## B3GAT2, Galactosylgalactosylxylosylprotein 3-beta-glucuronosyltransferase 2, Homo sapiens [Q9NPZ5]

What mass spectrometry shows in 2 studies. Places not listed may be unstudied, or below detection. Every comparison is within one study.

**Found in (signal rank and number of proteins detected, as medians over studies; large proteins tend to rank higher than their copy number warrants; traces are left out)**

iPSC-derived macrophages | #5100 of 9100 (1 study)

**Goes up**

day 7 of neuronal differentiation vs undifferentiated iPSCs — human KOLF2.1J iPSCs differentiated into neurons in culture — 50x (n=5)
day 10 of neuronal differentiation vs undifferentiated iPSCs — human KOLF2.1J iPSCs differentiated into neurons in culture — 61x (n=5)
day 14 of neuronal differentiation vs undifferentiated iPSCs — human KOLF2.1J iPSCs differentiated into neurons in culture — 70x (n=5)
day 21 of neuronal differentiation vs undifferentiated iPSCs — human KOLF2.1J iPSCs differentiated into neurons in culture — 81x (n=5)
day 28 of neuronal differentiation vs undifferentiated iPSCs — human KOLF2.1J iPSCs differentiated into neurons in culture — 61x (n=5)